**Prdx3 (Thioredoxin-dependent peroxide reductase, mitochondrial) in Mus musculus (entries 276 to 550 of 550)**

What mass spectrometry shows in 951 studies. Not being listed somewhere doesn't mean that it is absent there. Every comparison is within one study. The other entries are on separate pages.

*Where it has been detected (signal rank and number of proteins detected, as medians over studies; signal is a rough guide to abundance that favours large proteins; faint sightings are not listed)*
* proximal colon  rank 1100 of 5900 (1 study)
* neural progenitor cells  rank 670 of 2400 (3 studies, 600 to 1500)
* kidney abscess (Mus musculus with Staphylococcus aureus)  rank 640 of 2100 (1 study)
* cortical thymic epithelial cells  rank 760 of 2900 (1 study)
* LSK hematopoietic stem and progenitor cells  rank 550 of 1500 (1 study)
* lineage-negative bone marrow cells  rank 900 of 4000 (1 study)
* peripheral nerve  rank 770 of 2900 (1 study)
* forebrain  rank 980 of 4700 (2 studies, 360 to 1600)
* colon (Mus musculus with Citrobacter rodentium)  rank 980 of 4700 (1 study)
* nucleus pulposus  rank 940 of 4300 (1 study)
* embryo  rank 1100 of 5400 (2 studies, 590 to 1500)
* RIL-175 cells  rank 640 of 1900 (1 study)
* intestinal crypt (Paneth cell-enriched)  rank 460 of 1000 (1 study)
* ileum  rank 590 of 1600 (3 studies, 330 to 1400)
* intestinal dendritic cells  rank 360 of 580 (1 study)
* spinal cord stem cell cultures  rank 1000 of 4900 (1 study)
* naive CD4+ T cells  rank 870 of 3500 (4 studies, 590 to 2300)
* glomerular endothelial cells  rank 950 of 4000 (1 study)
* distal colon  rank 1200 of 6000 (1 study)
* paw skin  rank 1300 of 6900 (2 studies, 1200 to 1300)
* aortic arch  rank 690 of 1900 (2 studies, 610 to 760)
* lymph node T cells  rank 1300 of 7000 (1 study)
* B16 cells  rank 1200 of 5600 (1 study)
* MutuDC cells  rank 1300 of 6400 (1 study)
* urine  rank 390 of 620 (4 studies, 300 to 690)
* gastruloids  rank 1100 of 5000 (1 study)
* cecal submucosal edema  rank 720 of 2100 (1 study)
* C2C12 myoblasts  rank 660 of 1700 (1 study)
* embryonic stem cells  rank 1100 of 5000 (25 studies, middle half 730 to 1300)
* liver sinusoidal endothelial cells  rank 1300 of 6500 (1 study)
* oocytes and preimplantation embryos  rank 840 of 2600 (1 study)
* B cells  rank 1300 of 6000 (3 studies, 120 to 2000)
* Renca cells  rank 510 of 920 (1 study)
* retinal progenitor cells  rank 1200 of 4700 (1 study)
* superior mesenteric artery  rank 840 of 2400 (1 study)
* sublingual gland  rank 1100 of 3900 (1 study)
* inhibitory forebrain neurons  rank 1100 of 3800 (1 study)
* bone marrow pro/pre-B cells  rank 1100 of 4200 (1 study)
* forebrain excitatory neurons  rank 1200 of 4700 (1 study)
* forepaw  rank 1000 of 3500 (1 study)
* cerebrospinal fluid  rank 640 of 1300 (2 studies, 250 to 1000)
* mammary tumor cells  rank 940 of 2800 (2 studies, 410 to 1500)
* bone marrow monocytes  rank 1200 of 4100 (1 study)
* intestinal villus  rank 580 of 1000 (1 study)
* skin  rank 940 of 2600 (4 studies, 670 to 1400)
* alveolar type 2 cells  rank 1100 of 3700 (1 study)
* Pfa1 cells  rank 1200 of 4100 (1 study)
* lens  rank 1000 of 3100 (2 studies, 1000 to 1100)
* preosteoclasts  rank 1400 of 5600 (1 study)
* lung tumor  rank 1300 of 5000 (2 studies, 1100 to 1600)
* somites  rank 1600 of 7500 (1 study)
* anterior presomitic mesoderm  rank 1700 of 7500 (1 study)
* colonic mucus  rank 760 of 1500 (1 study)
* cardiac endothelial cells  rank 920 of 2100 (1 study)
* Hoxb8-FL cells  rank 1000 of 2600 (1 study)
* cortical astrocytes  rank 1300 of 3900 (2 studies, 340 to 2200)
* KP-1 cells  rank 1300 of 3600 (1 study)
* cortical neurons (Mus musculus with West Nile virus)  rank 1500 of 4800 (1 study)
* posterior presomitic mesoderm  rank 1800 of 7400 (1 study)
* Th2 cells  rank 1800 of 7100 (1 study)
* hippocampal graft (Homo sapiens with Mus musculus)  rank 1900 of 7600 (1 study)
* N9 microglia  rank 1700 of 6300 (1 study)
* spermatogonia  rank 1900 of 7300 (1 study)
* lung neutrophils  rank 1500 of 4000 (2 studies, 750 to 2200)
* pancreatic ductal adenocarcinoma xenograft (Homo sapiens with Mus musculus)  rank 1200 of 2800 (1 study)
* neocortex  rank 1700 of 5100 (1 study)
* saliva  rank 1300 of 2700 (1 study)
* Th17 cells  rank 1700 of 4600 (2 studies, 510 to 2900)
* intestinal crypts  rank 1600 of 3800 (2 studies, 1400 to 1700)
* KPK cells  rank 1500 of 3700 (1 study)
* cortical projection neurons  rank 980 of 1400 (1 study)
* E0771 cells  rank 2100 of 6000 (1 study)
* liver endothelial cells  rank 1800 of 4100 (1 study)
* tail tendon  rank 1400 of 2300 (1 study)
* lens fiber cells  rank 1500 of 2300 (1 study)
* MH22a cells  rank 2500 of 6300 (1 study)
* activated CD4+ T cells  rank 2500 of 4600 (2 studies, 2200 to 2800)
* synovial fluid cells  rank 2100 of 3100 (1 study)
* spermatocytes  rank 3400 of 7000 (1 study)
* round spermatids  rank 3300 of 6100 (2 studies, 1900 to 4600)

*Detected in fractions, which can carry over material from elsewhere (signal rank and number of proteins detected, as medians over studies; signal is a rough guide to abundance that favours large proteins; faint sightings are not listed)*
* hepatic stellate cells, membranes  rank 45 of 3900 (1 study)
* brown adipocytes, mitochondria  rank 42 of 3200 (1 study)
* small intestinal epithelial cells, membranes  rank 130 of 6400 (1 study)
* Engelbreth-Holm-Swarm sarcoma, extracellular matrix  rank 71 of 1600 (1 study)
* brain microvessels, microvascular fragments  rank 180 of 9100 (1 study)
* primary hepatocytes, culture medium  rank 100 of 2900 (1 study)
* kidney, nuclear extract  rank 160 of 7200 (1 study)
* striatum, synaptic mitochondria  rank 68 of 1000 (1 study)
* striatum, synaptosomes  rank 220 of 7800 (1 study)
* bone marrow, membranes  rank 240 of 8500 (1 study)
* brain, mitochondria  rank 130 of 2400 (3 studies, 86 to 170)
* skeletal muscle, mitochondria  rank 72 of 680 (2 studies, 68 to 75)
* skeletal muscle, soluble fraction  rank 160 of 3100 (1 study)
* brown adipose tissue, mitochondria  rank 97 of 1100 (7 studies, 59 to 190)
* inferior colliculus, synaptosome-enriched P2 fraction  rank 200 of 4700 (1 study)
* kidney, mitochondria  rank 100 of 1100 (2 studies, 83 to 120)
* heart, mitochondria  rank 100 of 990 (14 studies, middle half 83 to 150)
* brain, synaptic vesicles  rank 190 of 3100 (1 study)
* liver, nuclear extract  rank 300 of 6500 (1 study)
* kidney tubular epithelial cells, mitochondria  rank 140 of 1400 (1 study)
* gastrocnemius muscle, soluble fraction  rank 240 of 4300 (1 study)
* Matrigel, extracellular matrix  rank 82 of 460 (1 study)
* liver, cytoplasm  rank 320 of 6600 (1 study)
* liver, mitochondria  rank 160 of 1500 (8 studies, middle half 110 to 200)
* hippocampus, synaptosomes  rank 260 of 3900 (6 studies, 210 to 690)
* heart left ventricle, soluble fraction  rank 280 of 3800 (1 study)
* brain, membranes  rank 270 of 3400 (3 studies, 120 to 890)
* heart, membranes  rank 290 of 3800 (2 studies, 260 to 310)
* brain, mitochondrial-derived vesicles  rank 86 of 330 (1 study)
* retina photoreceptor segments, photoreceptor segments  rank 270 of 3000 (1 study)
* primary hepatocytes, insoluble fraction  rank 230 of 2200 (1 study)
* mesothelial cells, membranes  rank 400 of 6000 (1 study)
* embryonic fibroblasts, membranes  rank 310 of 3700 (1 study)
* striatum, crude synaptosomes  rank 150 of 830 (1 study)
* hippocampus, P2 membrane fraction  rank 280 of 2900 (1 study)
* gonadal white adipocytes, culture medium  rank 440 of 6900 (1 study)
* frontal cortex, synaptosomes  rank 290 of 3000 (1 study)
* brain and spinal cord, myelin  rank 360 of 4400 (1 study)
* synaptosomes  rank 260 of 2300 (2 studies, 250 to 270)
* cerebral cortex, synaptosomes  rank 440 of 6400 (2 studies, 230 to 640)
* striatum, synaptic membranes  rank 300 of 2700 (2 studies, 290 to 320)
* cerebellar neurons, axons  rank 200 of 1100 (1 study)
* lung, nuclear extract  rank 510 of 7400 (1 study)
* prefrontal cortex, synaptic membranes  rank 340 of 3100 (1 study)
* triceps brachii muscle, soluble fraction  rank 160 of 720 (1 study)
* kidney, extracted fraction  rank 310 of 2300 (1 study)
* liver, membranes  rank 380 of 3500 (1 study)
* C2C12 cells, cytoplasm  rank 540 of 6900 (1 study)
* hippocampus, synaptic membranes  rank 360 of 2900 (1 study)
* retina, membranes  rank 440 of 4200 (1 study)
* hippocampus, cytosol  rank 610 of 7800 (1 study)
* cortical neurons, axons  rank 240 of 1100 (1 study)
* striatum synaptosomes, synaptosomes  rank 360 of 2500 (1 study)
* cortical cultures, culture medium  rank 380 of 2500 (1 study)
* hepatic stellate cells, cytosol  rank 430 of 3100 (1 study)
* cerebellum, synaptic membranes  rank 420 of 3000 (1 study)
* skeletal muscle, cytosol  rank 310 of 1500 (1 study)
* hepatocytes, culture medium  rank 300 of 1400 (1 study)
* cortical cultures, culture medium (Mus musculus with Human alphaherpesvirus 1)  rank 420 of 2600 (1 study)
* lung, soluble fraction  rank 360 of 1900 (1 study)
* cortical neuron soma, soma  rank 630 of 5800 (1 study)
* Neuro-2a cells, soluble fraction  rank 300 of 1300 (1 study)
* RAW264.7 cells, extracellular vesicles  rank 260 of 930 (1 study)
* splenic dendritic cells, intracellular compartment  rank 330 of 1500 (1 study)
* brain, synaptoneurosomes  rank 580 of 4300 (1 study)
* dental epithelium, nucleus  rank 410 of 2000 (1 study)
* 3T3-J2 fibroblasts, culture medium  rank 310 of 1100 (1 study)
* cerebral cortex, cytosol  rank 880 of 8200 (1 study)
* cerebral cortex, synaptoneurosomes  rank 720 of 5500 (2 studies, 390 to 1100)
* reprogrammed hepatocytes, culture medium  rank 400 of 1700 (1 study)
* small intestinal epithelial cells, cytosol  rank 710 of 4900 (1 study)
* brain, synaptosomes  rank 440 of 1800 (1 study)
* tail tendon, soluble fraction  rank 530 of 2600 (1 study)
* primary myoblasts, cytoplasm  rank 660 of 3800 (1 study)
* retina outer nuclear layer, outer nuclear layer  rank 640 of 3200 (1 study)
* cancer-associated fibroblasts, culture medium  rank 660 of 3400 (1 study)
* hippocampus, FACS-sorted mossy fiber synaptosomes  rank 580 of 2400 (1 study)
* cortical neuron neurites, neurites  rank 820 of 4500 (1 study)
* astrocytes, culture medium  rank 730 of 3400 (1 study)
* intestinal organoids, mitochondria  rank 720 of 2700 (1 study)
* brain, nucleus  rank 790 of 3100 (1 study)
* stem cells, chromatin  rank 960 of 4300 (1 study)
* iKras PDAC cells, OOPS organic phase  rank 780 of 2600 (1 study)
* E0771 LM2 cells, plasma membrane  rank 910 of 3300 (1 study)
* embryonic stem cells, nucleus  rank 1100 of 4200 (1 study)
* lung, extracellular vesicles  rank 1100 of 3600 (1 study)
* bone marrow, cytoplasm  rank 1900 of 7300 (1 study)

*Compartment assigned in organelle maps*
* mitochondrion  cortical neurons, primary neurons, liver, E14TG2a cells, RAW264.7 cells

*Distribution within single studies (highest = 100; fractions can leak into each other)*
* heart mitochondria 100, brown adipose tissue mitochondria 75, liver mitochondria 54, kidney mitochondria 49
* podocytes 100, mesangial cells 46, glomerular endothelial cells 28
* kidney 100, lung 38, spleen 10, thymus 5
* BV-2 cells 100, microglia 56, cultured microglia 37
* kidney 100, liver 69, brain 52
* heart 100, kidney 33, skeletal muscle 33, liver 15, down to small intestine 2
* dorsal spinal cord 100, dorsal root ganglion 43, sciatic nerve 40, paw skin 12
* cone photoreceptors 100, retina 35, rod photoreceptors 23
* fractions of 4T1 cells: motile vesicles 100, blebbisomes 34, 2800 g pellet 16, large extracellular vesicles 4, down to small extracellular vesicles 1

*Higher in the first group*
* trametinib plus nintedanib (7 days) vs untreated [secreted proteins in concentrated culture supernatant of mouse 9091 pancreatic cancer cells]: 2.8x (n=3)
* angiotensin II infusion vs saline [aorta segments of adult male Ldlr-/- mice]: 1.5x (n=48)
* TLR9 ligand added vs none, in wild-type B cells stimulated with anti-IgM and anti-CD40 [splenic CD23+ B cells from mice, purified and stimulated in vitro]: 1.4x (n=4)
* TLR9 ligand added vs none, in Rock1 knockout B cells stimulated with anti-IgM and anti-CD40 [splenic CD23+ B cells from mice, purified and stimulated in vitro]: 1.3x (n=4)
* blastocyst vs full-grown oocyte [blastocysts from C57BL/6J female x PWK/PhJ male mice, cultured in vitro from 8-cell embryos vs full-grown oocytes of C57BL/6J female mice]: 1.6x (n=2)
* 4 weeks vs 1 week of age [brain of C57BL/6J mice]: 2x (n=9)
* insulin (10 nM, 6 h) vs untreated [conditioned serum-free medium of differentiated C2C12 myotubes]: 2.2x (n=5)
* CYLD-deficient vs wild-type, day 3 of reprogramming [mouse embryonic fibroblasts and early iPSC colonies during reprogramming with Yamanaka factors]: 1.8x (n=3)
* CYLD-deficient vs wild-type, day 4 of reprogramming [mouse embryonic fibroblasts and early iPSC colonies during reprogramming with Yamanaka factors]: 1.7x (n=3)
* COX10 knockout vs wild type [gastrocnemius muscle of adult male mice]: 1.5x (n=3)
* Ant1 knockout vs wild type [hearts of C57BL/6J mice]: 1.7x (n=3)
* 4 weeks vs 1 week of age [kidney of C57BL/6J mice]: 3.3x (n=10)
* AML1-ETO-driven vs MLL-AF9-driven leukemia [leukemia stem cell-enriched GFP+Kit+ bone marrow cells from mice transplanted with LSK cells transduced with an oncogene]: 2.1x (n=4)
* DEN-induced tumor vs nontumor tissue of DEN-treated mice [mitochondria isolated from liver of adult C3H/HeJ mice]: 1.7x (n=9)
* hepatocyte-specific HyD-LIR-Venus expression (Alb-Cre) vs HyD-LIR flox/flox control without Cre [livers of 5-week-old HyD-LIR flox/flox mice]: 2.1x
* NPLC0393 vs no NPLC0393, both with CCl4 [liver of male C57BL/6 mice]: 1.4x (n=3)
* IMT vs vehicle, both on a high-fat diet [liver tissue of adult male C57BL/6N mice on a high-fat diet]: 1.5x (n=3)
* 4 weeks vs 1 week of age [liver of C57BL/6J mice]: 1.8x (n=10)
* Suox knockout vs wild type [liver of mice]: 1.9x (n=5)
* liver-specific Lonp1 knockout vs wild type [liver of mice]: 2.7x (n=3)
* hepatocyte-specific Atg7 knockout vs control [cytoplasmic fraction of livers from 3-month-old C57BL/6 mice]: 2x
* hepatocyte Atg7 knockout with p62 S351A vs control [cytoplasmic fraction of livers from 3-month-old C57BL/6 mice]: 1.5x
* valinomycin vs vehicle [mouse NIH-3T3 fibroblasts]: 1.8x (n=3)
* overfeeding-induced obesity vs ad libitum obesity [conditioned medium from ex vivo cultured perigonadal adipose tissue of adult male C57BL/6J mice]: 2.2x (n=5)
* 24 h 2D culture of primary hepatocytes vs whole liver [primary hepatocytes isolated from liver of adult male C57BL/6NTac mice and 2D-cultured vs liver of adult male C57BL/6NTac mice]: 2.5x (n=8)
* round spermatids vs late diplotene spermatocytes [sorted male germ cells from mouse testis]: 3x (n=3)
* cold (5 °C) vs thermoneutral (30 °C), 3 weeks [subcutaneous white adipose tissue of male C57BL/6J mice]: 3.6x (n=5)
* smooth muscle-specific LRP1 knockout vs wild type [superior mesenteric artery of 14-week-old mice]: 1.7x (n=4)
* Mov10l1 conditional knockout vs littermate control [testes of adult mice]: 1.6x (n=5)
* NHWD870 (4 mg/kg, 3 weeks) vs untreated [testis of six-week-old male C57 mice]: 1.3x (n=3)
* 5% protein vs 20% protein diet, both high-carbohydrate, wild type [white adipose tissue of mice]: 2.1x (n=4)

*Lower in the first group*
* low-quality vs standard-quality feeder layer, medium at 6 h [conditioned medium of lethally irradiated mouse 3T3-J2 fibroblast feeder cells]: 2.2x (n=3)
* LPS and IL-4 (24 h) vs naive [CD19+ B cells sorted from lymph nodes of adult C57BL/6 mice]: 1.6x (n=3)
* anti-CD40 + IL-4 (40 h) vs naive [B cells purified from lymph nodes of adult C57BL/6 mice]: 1.7x (n=3)
* anti-IgM + IL-4 (40 h) vs naive [B cells purified from lymph nodes of adult C57BL/6 mice]: 1.7x (n=3)
* Compound 27 Elovl1 inhibitor (7 days) vs vehicle [membrane fraction of bone marrow cells from INR leukemic mice co-cultured with bone marrow endothelial cells]: 1.6x (n=3)
* wild-type C. rodentium-attached cells (6 dpi) vs uninfected [EpCAM+ colonic epithelial cells sorted from distal colon of C57BL/6 mice]: 1.6x (n=3)
* CRM12 C. rodentium-attached cells (6 dpi) vs uninfected [EpCAM+ colonic epithelial cells sorted from distal colon of C57BL/6 mice]: 1.4x (n=3)
* Usp30 knockout vs wild type, both restimulated with anti-CD3 for 4.5 h [in vitro activated cytotoxic T lymphocytes from mouse, maintained in IL-2]: 1.5x (n=4)
* Usp30 knockout vs wild type, both restimulated with anti-CD3 for 4.5 h plus cycloheximide [in vitro activated cytotoxic T lymphocytes from mouse, maintained in IL-2]: 1.6x (n=4)
* 8 weeks high-fat diet vs 8 weeks regular chow [epididymal visceral white adipose tissue of mice]: 2.6x (n=5)
* 4 weeks high-fat diet then 4 weeks chow vs 8 weeks regular chow [epididymal visceral white adipose tissue of mice]: 1.9x (n=5)
* cyclopiazonic acid (36 h) vs untreated [cranial motor neurons induced from mouse embryonic stem cells]: 1.3x (n=2)
* Bud23 knockout (Mck-Cre) vs Cre-negative littermate control [hearts of 26-day-old Bud23 fl/fl mice]: 1.7x (n=3)
* Rbm20 R636Q knock-in vs wild type [NP-40 soluble fraction of left ventricles of 14-17 week old mice]: 1.4x (n=6)
* Pam3CSK4 priming then transfected lipid IVa vs untreated [immortalized bone-marrow-derived macrophages from mice]: 2.2x (n=3)
* wild-type Citrobacter rodentium infection vs uninfected [intestinal epithelial cells isolated from the colon of mice]: 1.5x (n=2)
* unilateral ureteral obstruction vs sham operation [kidney of adult mice]: 3.4x (n=5)
* Fbxl4 knockout vs wild type [liver of 1-year-old mice]: 1.7x (n=3)
* hepatocyte Tsc1 knockout with RagA GTP vs wild type [livers of adult female mice after 24 h fasting]: 1.4x (n=4)
* 32 °C vs 37 °C, both in 350 mOsm/l medium [quiescent primary lung fibroblasts from mice, grown to confluence in culture]: 1.4x (n=2)
* day 21 vs day 7 of osteogenic differentiation [matrix vesicles isolated from extracellular matrix of MC3T3-E1 mouse osteoblast cultures]: 1.3x (n=3)
* monocytic MDSC vs TAM [purified monocytic myeloid-derived suppressor cells differentiated ex vivo from bone marrow of C57BL/6 mice vs ex vivo differentiated bone marrow-derived myeloid cells of C57BL/6 mice cultured in B16F0-MCSF conditioned medium]: 6.6x (n=3)
* valinomycin with oleic acid vs valinomycin alone [mouse NIH-3T3 fibroblasts]: 3.5x (n=3)
* Pkp2 conditional knockout vs control [right ventricle of mice]: 1.5x (n=5)
* early diplotene vs late pachytene spermatocytes [sorted male germ cells from mouse testis]: 1.8x (n=3)
* activated (CD11a-positive) vs control (CD11a-negative) CD4+ T cells, in P2rx7 knockout mice [flow-sorted splenic CD4+ T cells from Plasmodium chabaudi-infected mice at day 6 of infection]: 1.7x (n=3)
* glutamatergic neuron-specific Fbxo7 knockout vs wild type [synaptic membrane fraction from striatum of mice]: 1.8x (n=3)

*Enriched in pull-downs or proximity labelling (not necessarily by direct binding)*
* Twinkle-APEX2 vs empty vector [APEX2 proximity-labelling streptavidin pull-downs from mouse C2C12 myoblasts]: quantified only in Twinkle-APEX2 (n=3)
* Twinkle-K320E-APEX2 vs empty vector [APEX2 proximity-labelling streptavidin pull-downs from mouse C2C12 myoblasts]: quantified only in K320E-APEX2 (n=3)
* anti-SPOCD1 IP vs control rabbit serum IP, wild-type testes [immunoprecipitates from E16.5 foetal testes of mice]: quantified only in SPOCD1 IP wild-type (n=3)
* anti-SPOCD1 IP from K464A mutant testes vs control rabbit serum IP [immunoprecipitates from E16.5 foetal testes of mice]: quantified only in SPOCD1 IP K464A (n=3)
* HRP-coated E. coli phagosome labeling vs unlabeled E. coli control [phagosome lumen proximity-labeling pull-downs from immortalized mouse bone marrow-derived macrophages]: quantified only in HRP E. coli (n=3)
* photocatalyst CAT-S labeling vs no-catalyst control [streptavidin pull-downs of mitochondrial proximity-labeled proteins from dissociated kidney cells of healthy C57BL/6 mice]: 2.7x (n=3)
* BMAL1 pull-down vs IgG, nucleoplasmic fraction at ZT8 [pull-downs from nucleoplasmic fractions of livers of wild-type mice vs pull-downs from pooled nucleoplasmic and nucleolar fractions of livers of wild-type mice]: 2.1x (n=4)
* BMAL1 pull-down vs IgG, nucleoplasmic fraction at ZT20 [pull-downs from nucleoplasmic fractions of livers of wild-type mice vs pull-downs from pooled nucleoplasmic and nucleolar fractions of livers of wild-type mice]: 2.6x (n=4)
* SSBP1 antibody vs PABPC1 antibody [antibody-guided proximity-labeling pull-downs from mouse RAW264.7 macrophage cells]: 3.9x (n=3)
* inceptor antibody IP vs isotype control IP [anti-inceptor immunoprecipitates from testis of adult wild-type mice vs anti-IgG isotype control immunoprecipitates from testis of adult wild-type mice]: 5.2x (n=6)

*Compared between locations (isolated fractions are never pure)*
* MoVes vs small EVs [extracellular vesicles from mouse 4T1 breast cancer cells]: 950x higher (n=3)
* MoVes vs large EVs [extracellular vesicles from mouse 4T1 breast cancer cells]: 24x higher (n=3)
* MDVs vs parental mitochondria, PINK1 knockout [Mus musculus brain]: 2.1x higher (n=3)
* pericentric heterochromatin vs whole nuclei, brain [Mus musculus brain]: 160x lower (n=3)
* brain capillary fraction vs whole brain lysate [Mus musculus]: 1.8x higher (n=4)
* GFP-positive interneurons vs GFP-negative cells, both from sham mice [Mus musculus]: 2.2x lower (n=6)
* cTECs vs mTECs [Mus musculus]: 1.4x lower (n=3)
* dorsal spinal cord vs dorsal root ganglia [Mus musculus]: 2.3x higher (n=6)
* kidney vs brain [Mus musculus]: 1.7x higher (n=2)
* kidney vs brain [Mus musculus]: 1.9x higher (n=2)
* kidney vs liver, ZT7 [Mus musculus nuclear extract]: 3.1x higher (n=3)
* abscess vs cortex, 4 days post infection [Mus musculus]: 4.1x lower (n=3)
* abscess vs cortex, 10 days post infection [Mus musculus]: 7.1x lower (n=2)
* liver vs heart [Mus musculus mitochondria]: 1.9x lower (n=5)
* liver vs kidney [Mus musculus]: 1.3x lower (n=4)
* liver vs brain [Mus musculus]: 1.3x higher (n=2)
* lung vs kidney [Mus musculus]: 3.1x lower (n=3)
* lung vs liver, ZT7 [Mus musculus nuclear extract]: 1.6x higher (n=3)
* lung vs liver, ZT10 [Mus musculus nuclear extract]: 3x lower (n=3)
* mesangial cells vs endothelial cells [Mus musculus]: 1.6x higher (n=5)
* sorted mast cells vs total peritoneal exudate cells [Mus musculus]: 3x higher (n=6)
* pDC vs cDC2 [Mus musculus]: 2x higher (n=4)
* podocytes vs endothelial cells [Mus musculus]: 3.6x higher (n=5)
* outer nuclear layer vs photoreceptor segments, in control mice [Mus musculus]: 3x lower (n=6)
* right atrium vs right ventricle [heart tissue of mice]: 1.7x lower (n=3)
* TIS vs parental cell lysate [Mus musculus T-cell blasts]: 1.9x lower (n=3)
* exosomes vs parental cell lysate [Mus musculus T-cell blasts]: 5.9x lower (n=3)
* TIS vs parental cell lysate [Mus musculus T-cell blasts]: 3.2x lower (n=3)
* exosomes vs parental cell lysate [Mus musculus T-cell blasts]: 16x lower (n=3)
* thymus vs spleen [Mus musculus]: 2x lower (n=3)